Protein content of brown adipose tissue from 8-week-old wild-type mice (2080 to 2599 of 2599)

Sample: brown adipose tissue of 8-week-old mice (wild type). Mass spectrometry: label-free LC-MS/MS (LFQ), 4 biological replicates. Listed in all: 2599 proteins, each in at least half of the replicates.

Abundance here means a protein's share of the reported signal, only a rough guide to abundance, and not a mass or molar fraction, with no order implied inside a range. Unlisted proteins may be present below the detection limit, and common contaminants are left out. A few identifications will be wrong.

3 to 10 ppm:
Aladin (Aaas); (Lyso)-N-acylphosphatidylethanolamine lipase (Abhd4); 3-ketoacyl-CoA thiolase B, peroxisomal (Acaa1b); Golgi resident protein GCP60 (Acbd3); ADP-ribosylhydrolase ARH1 (Adprh); ADP-ribosylhydrolase ARH3 (Adprs); Beta-3 adrenergic receptor (Adrb3); AH receptor-interacting protein (Aip); RAC-alpha serine/threonine-protein kinase (Akt1); Alpha-1,3/1,6-mannosyltransferase ALG2 (Alg2); N-acetylglucosamine-6-phosphate deacetylase (Amdhd2); AMP deaminase 2 (Ampd2); AP-3 complex subunit delta-1 (Ap3d1); Serine/threonine-protein kinase A-Raf (Araf); Arf-GAP with Rho-GAP domain, ANK repeat and PH domain-containing protein 1 (Arap1); ADP-ribosylation factor 5 (Arf5); Brefeldin A-inhibited guanine nucleotide-exchange protein 2 (Arfgef2); Rho GTPase-activating protein 17 (Arhgap17); Rho GTPase-activating protein 18 (Arhgap18); Rho guanine nucleotide exchange factor 2 (Arhgef2); ADP-ribosylation factor-like protein 3 (Arl3); Armadillo repeat-containing protein 10 (Armc10); Damage-control phosphatase ARMT1 (Armt1); Beta-arrestin-1 (Arrb1); 60 kDa lysophospholipase (Aspg); V-type proton ATPase subunit d 1 (Atp6v0d1); V-type proton ATPase subunit C 1 (Atp6v1c1); ATP synthase mitochondrial F1 complex assembly factor 1 (Atpaf1).
Ataxin-2 (Atxn2); BRISC and BRCA1-A complex member 2 (Babam2); Transcription factor BTF3 (Btf3); Complement component C8 beta chain (C8b); Caldesmon 1 (Cald1); Caspase recruitment domain-containing protein 19 (Card19); Caspase-6 (Casp6); Cell cycle and apoptosis regulator protein 2 (Ccar2); CD2-associated protein (Cd2ap); ADP-ribosyl cyclase/cyclic ADP-ribose hydrolase 1 (Cd38); Complement component C1q receptor (Cd93); Serine/threonine-protein kinase MRCK beta (Cdc42bpb); CDP-diacylglycerol--inositol 3-phosphatidyltransferase (Cdipt); CUGBP Elav-like family member 2 (Celf2); Carboxylic ester hydrolase (Ces1b); Chromodomain-helicase-DNA-binding protein 4 (Chd4/Chd5); Charged multivesicular body protein 7 (Chmp7); CDGSH iron-sulfur domain-containing protein 2 (Cisd2); Cytoskeleton-associated protein 5 (Ckap5); 2',3'-cyclic-nucleotide 3'-phosphodiesterase (Cnp); Collagen alpha-1(XVIII) chain (Col18a1); Procollagen galactosyltransferase 1 (Colgalt1); Atypical kinase COQ8B, mitochondrial (Coq8b); Coronin-2B (Coro2b); Coactosin-like protein (Cotl1); Cytochrome c oxidase copper chaperone (Cox17); Carboxypeptidase N catalytic chain (Cpn1); Cleavage and polyadenylation specificity factor subunit 6 (Cpsf6).
Carnitine O-palmitoyltransferase 1, liver isoform (Cpt1a); Protein CREG1 (Creg1); Protein disulfide isomerase Creld1 (Creld1); Crk-like protein (Crkl); Quinone oxidoreductase-like protein 1 (Cryzl1); Casein kinase I isoform alpha (Csnk1a1); Casein kinase II subunit alpha' (Csnk2a2); Casein kinase II subunit beta (Csnk2b); C-terminal-binding protein 2 (Ctbp2); CTP synthase 2 (Ctps2); Src substrate cortactin (Cttn); Cullin-3 (Cul3); Coxsackievirus and adenovirus receptor homolog (Cxadr); Cytochrome P450 2B10 (Cyp2b10); Disabled homolog 2-interacting protein (Dab2ip); DDB1- and CUL4-associated factor 8 (Dcaf8); L-xylulose reductase (Dcxr); Protein DDI1 homolog 2 (Ddi2); Nucleolar RNA helicase 2 (Ddx21); Probable ATP-dependent RNA helicase DDX46 (Ddx46); Peroxisomal 2,4-dienoyl-CoA reductase [(3E)-enoyl-CoA-producing] (Decr2); Protein DEK (Dek); DENN domain-containing protein 4C (Dennd4c); Derlin-1 (Derl1); Dehydrogenase/reductase SDR family member 11 (Dhrs11); ATP-dependent RNA helicase DHX30 (Dhx30); Protein diaphanous homolog 2 (Diaph2); DnaJ homolog subfamily B member 6 (Dnajb6/Dnajb2/Dnajb7).
DnaJ heat shock protein family (Hsp40) member C13 (Dnajc13); Mitochondrial import inner membrane translocase subunit TIM14 (Dnajc19); DnaJ homolog subfamily C member 3 (Dnajc3); Dedicator of cytokinesis protein 1 (Dock1); Dedicator of cytokinesis protein 9 (Dock9); Dolichol kinase (Dolk); Dipeptidyl peptidase 4 (Dpp4); D-aminoacyl-tRNA deacylase 1 (Dtd1); Dual specificity protein phosphatase 23 (Dusp23); Cytoplasmic dynein 1 light intermediate chain 2 (Dync1li2); Transcription factor COE2 (Ebf2/Ebf1); EF-hand domain-containing protein D2 (Efhd2/Efhd1); Ephrin-B1 (Efnb1); Epidermal growth factor receptor (Egfr); Translation initiation factor eIF2B subunit alpha (Eif2b1); Eukaryotic translation initiation factor 2 subunit 2 (Eif2s2); Elongin-C (Eloc); Enolase-phosphatase E1 (Enoph1); Bis(5'-adenosyl)-triphosphatase enpp4 (Enpp4); Ectonucleoside triphosphate diphosphohydrolase 2 (Entpd2); Epidermal growth factor receptor substrate 15 (Eps15); Epidermal growth factor receptor substrate 15-like 1 (Eps15l1); Steroid hormone receptor ERR1 (Esrra/Esrrb); Exocyst complex component 8 (Exoc8); Ezrin (Ezr); FAS-associated factor 1 (Faf1); Protein FAM98B (Fam98b); FERM, ARHGEF and pleckstrin domain-containing protein 1 (Farp1).
IgG receptor FcRn large subunit p51 (Fcgrt); Fermitin family homolog 3 (Fermt3); Four and a half LIM domains protein 3 (Fhl3); Acyl-coenzyme A diphosphatase FITM2 (Fitm2); Fragile X messenger ribonucleoprotein 1 (Fmr1); Fructosamine-3-kinase (Fn3k); Polypeptide N-acetylgalactosaminyltransferase 2 (Galnt2); H/ACA ribonucleoprotein complex subunit 1 (Gar1); Lysosomal acid glucosylceramidase (Gba1); Golgi-specific brefeldin A-resistance guanine nucleotide exchange factor 1 (Gbf1); Guanylate-binding protein 7 (Gbp7); Glutamate--cysteine ligase catalytic subunit (Gclc); Glutamate--cysteine ligase regulatory subunit (Gclm); FAD-linked sulfhydryl oxidase ALR (Gfer); Golgi apparatus protein 1 (Glg1); Cytokine-like nuclear factor N-PAC (Glyr1); glutathione transferase (Gm20441); Mannose-1-phosphate guanylyltransferase regulatory subunit alpha (Gmppa); GMP reductase 2 (Gmpr2); Guanine nucleotide-binding protein G(i) subunit alpha-1 (Gnai1); Guanine nucleotide-binding protein G(I)/G(S)/G(O) subunit gamma-12 (Gng12); Glucosamine-6-phosphate deaminase 2 (Gnpda2); Glycerol-3-phosphate acyltransferase 4 (Gpat4); Growth factor receptor-bound protein 2 (Grb2); Glycogen synthase kinase-3 beta (Gsk3b); Glutathione S-transferase A3 (Gsta3); General transcription factor II-I (Gtf2i); GTP-binding protein 1 (Gtpbp1).
Beta-glucuronidase (Gusb); H-2 class II histocompatibility antigen, A-U alpha chain (H2-Aa); H-2 class II histocompatibility antigen, A-Q beta chain (H2-Ab1); HCLS1-associated protein X-1 (Hax1); Protein-cysteine N-palmitoyltransferase HHAT-like protein (Hhatl); HIG1 domain family member 2A (Higd2a); High mobility group protein B2 (Hmgb2); Hydroxymethylglutaryl-CoA synthase, cytoplasmic (Hmgcs1); Heterogeneous nuclear ribonucleoprotein H3 (Hnrnph3); Inactive hydroxysteroid dehydrogenase-like protein 1 (Hsdl1); Protein HTATIP2 (Htatip2); Huntingtin (Htt); E3 ubiquitin-protein ligase HUWE1 (Huwe1); Interferon-activable protein 211 (Ifi211/Ifi205a); GTP-binding protein (Ifi47); Immunoglobulin-binding protein 1 (Igbp1); Cation-independent mannose-6-phosphate receptor (Igf2r); Insulin-like growth factor-binding protein complex acid labile subunit (Igfals); Ig heavy chain V region 1-72 (Ighv1-72/Ighv1-62-3); Immunoglobulin heavy variable 14-2 (Ighv14-2); Immunoglobulin heavy variable 6-3 (Ighv6-3); Immunoglobulin kappa variable 1-135 (Igkv1-135); Immunoglobulin kappa chain variable 9-124 (Igkv9-124); Ig lambda-2 chain C region (Iglc2/Iglc3); Interleukin-1 receptor accessory protein (Il1rap); Inosine-5'-monophosphate dehydrogenase 2 (Impdh2); Indolethylamine N-methyltransferase (Inmt); Inositol polyphosphate 1-phosphatase (Inpp1).
Iron-sulfur cluster assembly 1 homolog, mitochondrial (Isca1); Intersectin-1 (Itsn1); Influenza virus NS1A-binding protein homolog (Ivns1abp); KN motif and ankyrin repeat domain-containing protein 3 (Kank3); 3-ketodihydrosphingosine reductase (Kdsr); Kinesin-like protein (Kif13b); Kelch-like protein 41 (Klhl41); Importin subunit alpha-7 (Kpna6); Keratin, type II cytoskeletal 8 (Krt8); Ragulator complex protein LAMTOR1 (Lamtor1); LanC-like protein 2 (Lancl2); Leucine carboxyl methyltransferase 1 (Lcmt1); Galectin-9 (Lgals9); Lipoyl synthase, mitochondrial (Lias); Protein lin-7 homolog C (Lin7c/Lin7a); Octanoyl-[acyl-carrier-protein]:protein N-octanoyltransferase LIPT2, mitochondrial (Lipt2); Leucine-rich repeat-containing protein 47 (Lrrc47); Volume-regulated anion channel subunit LRRC8A (Lrrc8a); Protein LSM12 (Lsm12); Putative RNA-binding protein Luc7-like 2 (Luc7l2); Microtubule-actin cross-linking factor 1, isoforms 1/2/3/4 (Macf1); Protein mago nashi homolog 2 (Magohb/Magoh); Myristoylated alanine-rich C-kinase substrate (Marcks); Membrane-bound acylglycerophosphatidylinositol O-acyltransferase MBOAT7 (Mboat7); LRP chaperone MESD (Mesd); Mitochondrial fission factor (Mff); MMS19 nucleotide excision repair protein homolog (Mms19); Mannose-6-phosphate isomerase (Mpi).
MAGUK p55 subfamily member 7 (Mpp7); Large ribosomal subunit protein bL12m (Mrpl12); Large ribosomal subunit protein bL27m (Mrpl27); Large ribosomal subunit protein mL41 (Mrpl41); Large ribosomal subunit protein mL48 (Mrpl48); Large ribosomal subunit protein mL51 (Mrpl51); Large ribosomal subunit protein mL53 (Mrpl53); Large ribosomal subunit protein mL55 (Mrpl55); Small ribosomal subunit protein uS10m (Mrps10); Small ribosomal subunit protein mS40 (Mrps18b); RNA-binding protein Musashi homolog 2 (Msi2); Methionine-R-sulfoxide reductase B2, mitochondrial (Msrb2); Protein LYRIC (Mtdh); Myotubularin (Mtm1); Serine/threonine-protein kinase mTOR (Mtor); Myeloid-associated differentiation marker (Myadm); Myosin-binding protein H (Mybph); Unconventional myosin-XVIIIa (Myo18a); Unconventional myosin-Id (Myo1d); Myoferlin (Myof); Myotilin (Myot); N-alpha-acetyltransferase 50 (Naa50); NEDD8-activating enzyme E1 regulatory subunit (Nae1); N-acetyl-D-glucosamine kinase (Nagk); Ncbp2 antisense 2 (head to head) (Ncbp2as2); Nicastrin (Ncstn); Adaptin ear-binding coat-associated protein 2 (Necap2); Nectin-2 (Nectin2).
Neurofilament light polypeptide (Nefl); Neurofilament medium polypeptide (Nefm); Serine/threonine-protein kinase Nek9 (Nek9); H/ACA ribonucleoprotein complex subunit 2 (Nhp2); Nischarin (Nisch); Nucleolar protein 56 (Nop56); Nuclear receptor-binding protein 2 (Nrbp2); Nardilysin (Nrdc); 5'(3')-deoxyribonucleotidase, cytosolic type (Nt5c); Nucleobindin-1 (Nucb1); U8 snoRNA-decapping enzyme (Nudt16); Nuclear pore complex protein Nup160 (Nup160); ORM1-like protein 3 (Ormdl3); Oxysterol-binding protein-related protein 1 (Osbpl1a); Polyadenylate-binding protein 2 (Pabpn1); Phosphofurin acidic cluster sorting protein 1 (Pacs1); Platelet-activating factor acetylhydrolase 2, cytoplasmic (Pafah2); Protein PALS2 (Pals2); 4'-phosphopantetheine phosphatase (Pank4); Bifunctional 3'-phosphoadenosine 5'-phosphosulfate synthase 2 (Papss2); Probable proline--tRNA ligase, mitochondrial (Pars2); Beta-parvin (Parvb); 2',5'-phosphodiesterase 12 (Pde12); Protein disulfide-isomerase A5 (Pdia5); [Pyruvate dehydrogenase [acetyl-transferring]]-phosphatase 1, mitochondrial (Pdp1); Sister chromatid cohesion protein PDS5 homolog B (Pds5b); Astrocytic phosphoprotein PEA-15 (Pea15); Peroxisomal membrane protein PEX14 (Pex14).
Peroxisomal membrane protein PEX16 (Pex16); Phosphorylase b kinase regulatory subunit alpha, skeletal muscle isoform (Phka1); Lysosomal phospholipase A and acyltransferase (Pla2g15); Phospholipase B-like 1 (Plbd1); Phosphoinositide phospholipase C (Plcb4); 1-phosphatidylinositol 4,5-bisphosphate phosphodiesterase gamma-1 (Plcg1); Multifunctional procollagen lysine hydroxylase and glycosyltransferase LH3 (Plod3); Bifunctional polynucleotide phosphatase/kinase (Pnkp); Podocalyxin (Podxl); GDP-fucose protein O-fucosyltransferase 1 (Pofut1); Protein O-glucosyltransferase 3 (Poglut3); Liprin-beta-1 (Ppfibp1); Protein phosphatase methylesterase 1 (Ppme1); 5'-AMP-activated protein kinase subunit beta-1 (Prkab1); Protein arginine N-methyltransferase 1 (Prmt1); Peripherin (Prph); Protein PRRC1 (Prrc1); Periaxin (Prx); Proteasome subunit beta type-9 (Psmb9); 26S proteasome non-ATPase regulatory subunit 9 (Psmd9); Proteasome activator complex subunit 3 (Psme3); Parathymosin (Ptms); Poly(U)-binding-splicing factor PUF60 (Puf60); Peroxisomal membrane protein 4 (Pxmp4); Sulfhydryl oxidase 1 (Qsox1); Ras-related protein Rab-12 (Rab12); Rab3 GTPase-activating protein non-catalytic subunit (Rab3gap2); Ras-related protein Rab-9A (Rab9a).
Geranylgeranyl transferase type-2 subunit alpha (Rabggta); DNA repair protein RAD50 (Rad50); RNA-binding protein 14 (Rbm14); RNA-binding protein 8A (Rbm8a); Retinol-binding protein 4 (Rbp4); RNA-binding protein with multiple splicing (Rbpms); Regulator of chromosome condensation (Rcc1); Protein RCC2 (Rcc2); GTP-binding protein Rheb (Rheb); Reactive oxygen species modulator 1 (Romo1); Ribulose-phosphate 3-epimerase (Rpe); Large ribosomal subunit protein eL43 (Rpl37a); Regulation of nuclear pre-mRNA domain-containing protein 1B (Rprd1b); Small ribosomal subunit protein eS21 (Rps21); Ribosomal protein S6 kinase alpha-5 (Rps6ka5); Regulatory-associated protein of mTOR (Rptor); RNA 3'-terminal phosphate cyclase (RtcA); Protein S100-A13 (S100a13); Protein S100-A6 (S100a6); Myotubularin-related protein 5 (Sbf1); Secretory carrier-associated membrane protein 3 (Scamp3); SEC23-interacting protein (Sec23ip); Protein transport protein Sec24A (Sec24a); Protein transport protein Sec61 subunit beta (Sec61b); Translocation protein SEC63 homolog (Sec63); Selenide, water dikinase 1 (Sephs1); Septin-10 (Septin10); Serine protease inhibitor A3M (Serpina3m).
Leukocyte elastase inhibitor A (Serpinb1a); Pigment epithelium-derived factor (Serpinf1); Actin-histidine N-methyltransferase (Setd3); Splicing factor 3A subunit 1 (Sf3a1); Beta-sarcoglycan (Sgcb); Superkiller complex protein 2 (Skic2); Mitochondrial S-adenosylmethionine carrier protein (Slc25a26); Mitochondrial glutathione transporter SLC25A40 (Slc25a40); Solute carrier family 25 member 44 (Slc25a44); Equilibrative nucleoside transporter 1 (Slc29a1); Choline transporter-like protein 1 (Slc44a1); SWI/SNF-related matrix-associated actin-dependent regulator of chromatin subfamily A member 5 (Smarca5); Structural maintenance of chromosomes protein 1A (Smc1a); Structural maintenance of chromosomes protein 3 (Smc3); Cyclic GMP-AMP phosphodiesterase SMPDL3A (Smpdl3a); WD40 repeat-containing protein SMU1 (Smu1); Histone-lysine N-methyltransferase Smyd1 (Smyd1); Synaptosomal-associated protein 23 (Snap23); U5 small nuclear ribonucleoprotein 40 kDa protein (Snrnp40); U1 small nuclear ribonucleoprotein A (Snrpa); Small nuclear ribonucleoprotein Sm D2 (Snrpd2); Small nuclear ribonucleoprotein G (Snrpg); Alpha-1-syntrophin (Snta1); Sorting nexin-27 (Snx27); Signal recognition particle subunit SRP54 (Srp54); Signal recognition particle subunit SRP72 (Srp72); Signal recognition particle receptor subunit alpha (Srpra); Serine/arginine-rich splicing factor 10 (Srsf10).
Serine/threonine-protein kinase 38 (Stk38); Syntaxin-16 (Stx16); Activated RNA polymerase II transcriptional coactivator p15 (Sub1); Succinyl-CoA:glutarate CoA-transferase (Sugct); Synemin (Synm); Synaptophysin-like protein 2 (Sypl2); Antigen peptide transporter 1 (Tap1); Transducin beta-like protein 2 (Tbl2); Tectonin beta-propeller repeat-containing protein 1 (Tecpr1); Tyrosine 3-monooxygenase (Th); Nucleolysin TIAR (Tial1); Mitochondrial import inner membrane translocase subunit Tim17-A (Timm17a); Triokinase/FMN cyclase (Tkfc); Transmembrane protein 135 (Tmem135); Transmembrane protein 186 (Tmem186); Transmembrane protein 256 (Tmem256); Trimeric intracellular cation channel type A (Tmem38a); Thioredoxin-related transmembrane protein 4 (Tmx4); Troponin C, skeletal muscle (Tnnc2); Transportin-2 (Tnpo2); Tensin-2 (Tns2); Torsin-1B (Tor1b); Thiopurine S-methyltransferase (Tpmt); TraB domain-containing protein (Trabd); Trafficking protein particle complex subunit 1 (Trappc1); Trafficking protein particle complex subunit 12 (Trappc12); Trafficking protein particle complex subunit 13 (Trappc13); Trafficking protein particle complex subunit 2 (Trappc2).
Tripartite motif-containing protein 72 (Trim72); Translin-associated protein X (Tsnax); Thioredoxin domain-containing protein 12 (Txndc12); Thioredoxin domain-containing protein 17 (Txndc17); UDP-N-acetylhexosamine pyrophosphorylase (Uap1); UDP-N-acetylhexosamine pyrophosphorylase-like protein 1 (Uap1l1); SUMO-activating enzyme subunit 2 (Uba2); Ubiquitin-like modifier-activating enzyme 5 (Uba5); Ubiquitin-like modifier-activating enzyme 6 (Uba6); Ubiquitin-like modifier-activating enzyme 7 (Uba7); (E3-independent) E2 ubiquitin-conjugating enzyme UBE2O (Ube2o); UBX domain-containing protein 4 (Ubxn4); UBX domain-containing protein 6 (Ubxn6); Ubiquitin-conjugating enzyme E2 variant 3 (Uevld); Ubiquinol-cytochrome c reductase complex assembly factor 2 (Uqcc2); Ubiquinol-cytochrome c reductase complex assembly factor 5 (Uqcc5); Ubiquitin carboxyl-terminal hydrolase 10 (Usp10); Ubiquitin carboxyl-terminal hydrolase 19 (Usp19); Vitamin K epoxide reductase complex subunit 1-like protein 1 (Vkorc1l1); Vacuolar protein-sorting-associated protein 25 (Vps25); Vacuolar protein sorting-associated protein 26C (Vps26c); Vacuolar protein-sorting-associated protein 36 (Vps36); Vacuolar protein sorting-associated protein 51 homolog (Vps51); WD repeat-containing protein 11 (Wdr11); WD repeat-containing protein 5 (Wdr5); WD repeat-containing protein 82 (Wdr82); Serine/threonine-protein kinase WNK1 (Wnk1/Wnk4); Y-box-binding protein 3 (Ybx3).
CAAX prenyl protease 1 homolog (Zmpste24); Zyxin (Zyx).

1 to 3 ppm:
Monoacylglycerol lipase ABHD6 (Abhd6); Apoptotic chromatin condensation inducer in the nucleus (Acin1); Acyl-coenzyme A thioesterase 1 (Acot1); Aminoacylase-1 (Acy1); Adenylate cyclase type 6 (Adcy6); Adenylate cyclase type 9 (Adcy9); Alpha-amylase 1 (Amy1); Actin-related protein 2/3 complex subunit 5-like protein (Arpc5l); Arsenite methyltransferase (As3mt); Endoplasmic reticulum transmembrane helix translocase (Atp13a1); V-type proton ATPase 116 kDa subunit a 1 (Atp6v0a1); V-type proton ATPase subunit G 1 (Atp6v1g1); BRI3-binding protein (Bri3bp); BRO1 domain-containing protein BROX (Brox); eIF5-mimic protein 1 (Bzw2); Complement component C9 (C9); Cysteine--tRNA ligase, cytoplasmic (Cars1); Cyclin-Y (Ccny); Monocyte differentiation antigen CD14 (Cd14); Scavenger receptor cysteine-rich type 1 protein M130 (Cd163); Cyclin-dependent kinase 17 (Cdk17/Cdk16/Cdk18); Chitinase domain-containing protein 1 (Chid1); CCR4-NOT transcription complex subunit 1 (Cnot1); Tyrosine-protein kinase CSK (Csk); Beta-catenin-like protein 1 (Ctnnbl1); Drebrin-like protein (Dbnl); Dephospho-CoA kinase domain-containing protein (Dcakd); DCN1-like protein 1 (Dcun1d1); ATP-dependent RNA helicase DDX19A (Ddx19a/Ddx25).
ATP-dependent RNA helicase DDX42 (Ddx42); DEP domain-containing mTOR-interacting protein (Deptor); DnaJ homolog subfamily C member 30, mitochondrial (Dnajc30); Dedicator of cytokinesis protein 7 (Dock7); Nondiscriminating glutamyl-tRNA synthetase EARS2, mitochondrial (Ears2); Very long chain fatty acid elongase 6 (Elovl6); ER membrane protein complex subunit 4 (Emc4); Ectonucleoside triphosphate diphosphohydrolase 1 (Entpd1); Band 4.1-like protein 1 (Epb41l1); RNA-binding protein EWS (Ewsr1); Exocyst complex component 2 (Exoc2); Exocyst complex component 4 (Exoc4); Protein flightless-1 homolog (Flii); RNA-binding protein FXR2 (Fxr2); Lysosomal alpha-glucosidase (Gaa); Neutral alpha-glucosidase C (Ganc); Guanylate-binding protein 3 (Gbp3); Guanylate-binding protein 9 (Gbp9); Predicted gene, 56451 (Gm56451); Golgi phosphoprotein 3 (Golph3/Golph3l); Guanylate cyclase soluble subunit beta-1 (Gucy1b1); Guanylate kinase (Guk1); Iron-sulfur cluster co-chaperone protein HscB (Hscb); Ig heavy chain V region MOPC 47A (Ighv7-3); Immunoglobulin heavy variable V9-3 (Ighv9-3); Immunoglobulin kappa variable 16-104 (Igkv16-104); Inositol polyphosphate-5-phosphatase A (Inpp5a); Importin-4 (Ipo4); T-cell immunomodulatory protein (Itfg1).
Keratin, type I cytoskeletal 18 (Krt18); La-related protein 1 (Larp1); Leucine-rich repeat-containing protein 40 (Lrrc40); Microtubule-associated protein 1S (Map1s); Dual specificity mitogen-activated protein kinase kinase 3 (Map2k3); Microtubule-associated protein 4 (Map4); Mitogen-activated protein kinase 12 (Mapk12); MAP kinase-activated protein kinase 2 (Mapkapk2/Mapkapk3/Tssk3/…); Magnesium-dependent phosphatase 1 (Mdp1); Protein MON2 homolog (Mon2); Motile sperm domain-containing protein 1 (Mospd1); Large ribosomal subunit protein mL50 (Mrpl50); Metaxin (Mtx3); N-alpha-acetyltransferase 10 (Naa10/Naa11); Nucleoside diphosphate kinase 3 (Nme3); Glycylpeptide N-tetradecanoyltransferase 2 (Nmt2); NAD(P) transhydrogenase, mitochondrial (Nnt); Nuclear pore complex protein Nup54 (Nup54); Oxysterol-binding protein-related protein 9 (Osbpl9); tRNA N6-adenosine threonylcarbamoyltransferase (Osgep); Peflin (Pef1); Peroxisomal targeting signal 1 receptor (Pex5); 6-phosphofructo-2-kinase/fructose-2, 6-biphosphatase 3 splice variant 1 (Pfkfb3); Phosphoacetylglucosamine mutase (Pgm3); Probable thioesterase PNKD (Pnkd); Pinin (Pnn); GDP-fucose protein O-fucosyltransferase 2 (Pofut2); Pre-mRNA-processing factor 40 homolog A (Prpf40a); Ras-related protein Rab-34 (Rab34).
UV excision repair protein RAD23 homolog B (Rad23b); Ribonucleoprotein PTB-binding 1 (Raver1); RNA-binding protein 25 (Rbm25); Retinol dehydrogenase 11 (Rdh11); Protein RER1 (Rer1); RUS family member 1 (Rusf1); Sec1 family domain-containing protein 2 (Scfd2); Protein scribble homolog (Scrib); SCY1-like protein 2 (Scyl2); SERPINE1 mRNA-binding protein 1 (Serbp1); Signal-induced proliferation-associated protein 1 (Sipa1); Mitochondrial ornithine transporter 1 (Slc25a15); Sarcolemmal membrane-associated protein (Slmap); SWI/SNF complex subunit SMARCC2 (Smarcc2); SPARC (Sparc); FACT complex subunit SSRP1 (Ssrp1); Syntaxin-18 (Stx18); Syntaxin-7 (Stx7); SUN domain-containing protein 2 (Sun2); Synaptopodin-2 (Synpo2); Synaptotagmin-1 (Syt1); Transcription elongation factor, mitochondrial (Tefm); Threonine synthase-like 2 (Thnsl2); Bax inhibitor 1 (Tmbim6); Target of Myb1 membrane trafficking protein (Tom1); Tumor susceptibility gene 101 protein (Tsg101); Tetratricopeptide repeat protein 19, mitochondrial (Ttc19); Tubulin beta-4A chain (Tubb4a); Ubiquitin-like protein 4A (Ubl4a).
Ubiquilin-1 (Ubqln1/Ubqln2); Ubiquitin-fold modifier 1 (Ufm1); Ufm1-specific protease 2 (Ufsp2); UDP-glucuronosyltransferase 1A6 (Ugt1a6/Ugt1a9/Ugt1a2); Ubiquitin carboxyl-terminal hydrolase 15 (Usp15); WASH complex subunit 4 (Washc4); Zinc finger protein-like 1 (Zfpl1).

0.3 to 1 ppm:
Neuroblastoma amplified sequence (Nbas); Obscurin (Obscn); Plexin domain-containing protein 2 (Plxdc2).